# Sus scrofa MPP7, membrane protein, palmitoylated 7 (MAGUK p55 subfamily member 7)

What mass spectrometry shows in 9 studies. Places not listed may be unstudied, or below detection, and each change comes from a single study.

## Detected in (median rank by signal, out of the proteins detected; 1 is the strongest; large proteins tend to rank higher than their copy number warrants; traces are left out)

  right ventricle	#700 of 5000 (1 study)
  left ventricle	#740 of 5000 (1 study)
  bladder urothelium	#330 of 490 (1 study)
  left atrium	#1100 of 5200 (1 study)
  right atrium	#1400 of 5200 (1 study)
  pancreatic ductal organoids	#2200 of 8300 (1 study)
  anterior pituitary cells	#2500 of 6400 (1 study)
  cerebral cortex	#2800 of 4600 (1 study)
  lung	#3000 of 4600 (1 study)
  lung	#3800 of 6100 (1 study)
  pituitary gland	#4400 of 6400 (1 study)

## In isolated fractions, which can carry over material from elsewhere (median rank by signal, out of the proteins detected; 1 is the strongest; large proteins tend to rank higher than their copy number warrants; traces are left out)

  gastric parietal cells, stimulation-associated vesicles	#680 of 2400 (1 study)

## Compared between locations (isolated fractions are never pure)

  right atrium vs right ventricle, in heart tissue biopsies of pigs: 2.8× lower (n=3)